Daphnia magna APZ42_011252, Uridine phosphorylase 1 [A0A162SIL1]

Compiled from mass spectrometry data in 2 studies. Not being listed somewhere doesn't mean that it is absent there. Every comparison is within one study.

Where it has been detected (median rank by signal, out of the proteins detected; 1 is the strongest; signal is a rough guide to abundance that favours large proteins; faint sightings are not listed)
- gut [no. 1300 of 5000 (1 study)]
- whole organism [no. 1500 of 2300 (1 study)]
- whole body [no. 2300 of 4400 (1 study)]